**BCHC2, BEACH domain-containing protein C2 in Arabidopsis thaliana [F4IG73]**

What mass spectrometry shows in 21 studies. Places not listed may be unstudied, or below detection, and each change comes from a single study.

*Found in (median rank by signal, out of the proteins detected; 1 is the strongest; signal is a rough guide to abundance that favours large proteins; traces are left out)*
• leaf epidermis | #850 of 3700 (1 study)
• leaf epidermis (Arabidopsis thaliana with Fusarium graminearum) | #850 of 3600 (1 study)
• seedling | #1900 of 5200 (8 studies, middle half 1400 to 2400)
• root | #2300 of 6600 (5 studies, 1600 to 3300)
• shoot | #2800 of 6100 (2 studies, 2400 to 3200)
• seed | #3600 of 7800 (1 study)
• whole plant | #3800 of 7700 (2 studies, 2400 to 5100)

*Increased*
• pNHP1 line vs wild type, in leaves of 28-day-old Arabidopsis thaliana plants: 1.5x (n=3)
• pNHP2 line vs wild type, in leaves of 28-day-old Arabidopsis thaliana plants: 1.6x (n=3)
• imbibed (48 h) vs after-ripened seeds, monosomal fraction, in seeds of Arabidopsis thaliana accession Cvi-0: 2.2x (n=3)
• nitrogen starvation vs control with nitrogen, in Arabidopsis thaliana Col-0 plants: 2.1x (n=4)
• nitrogen starvation vs control with nitrogen, in atg5 knockout, in Arabidopsis thaliana plants: 1.6x (n=4)
• nitrogen starvation vs control with nitrogen, in atg7 knockout, in Arabidopsis thaliana plants: 1.6x (n=4)
• nitrogen starvation vs control with nitrogen, in atg8 nine-gene mutant, in Arabidopsis thaliana plants: 2.1x (n=4)

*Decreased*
• Cvi-0 vs Col-0, imbibed seeds, monosomal fraction, in seeds of Arabidopsis thaliana accession Cvi-0 vs seeds of Arabidopsis thaliana accession Col-0: 2.4x (n=3)
• Cvi-0 vs Col-0, imbibed seeds, polysomal fraction, in seeds of Arabidopsis thaliana accession Cvi-0 vs seeds of Arabidopsis thaliana accession Col-0: 2.5x (n=3)
• 24 h white light vs 0 h (etiolated), in whole seedlings of Arabidopsis thaliana Col-0 grown 3 days in the dark: 1.8x (n=3)
• 48 h white light vs 0 h (etiolated), in whole seedlings of Arabidopsis thaliana Col-0 grown 3 days in the dark: 1.8x (n=3)
• 72 h white light vs 0 h (etiolated), in whole seedlings of Arabidopsis thaliana Col-0 grown 3 days in the dark: 1.7x (n=3)
• 96 h white light vs 0 h (etiolated), in whole seedlings of Arabidopsis thaliana Col-0 grown 3 days in the dark: 2x (n=3)

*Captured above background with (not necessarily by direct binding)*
• MTF BirA mitochondrial pull-down vs wild-type control pull-down, in streptavidin pull-downs of mitochondria from Arabidopsis thaliana root cell cultures: 2.9x (n=3)
• mRACE pull-down of MTF-labelled mitochondria vs wild-type negative control, root cultures, in mRACE affinity purifications from Arabidopsis thaliana root cultures: 3.2x (n=3)
• TurboID-YFP-LTI6b pull-down vs untagged rhm1-1 background, in streptavidin pull-downs from biotin-treated rhm1-1 mutant seedlings expressing TurboID-YFP-LTI6b vs streptavidin pull-downs from biotin-treated rhm1-1 mutant seedlings without TurboID construct: 9.9x (n=3)

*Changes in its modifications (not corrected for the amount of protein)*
• T2121 and/or S2122 phosphorylation (F4IG73): phosphate vs phosphate-starved, in Arabidopsis thaliana suspension cell cultures: quantified only in phosphate (n=4)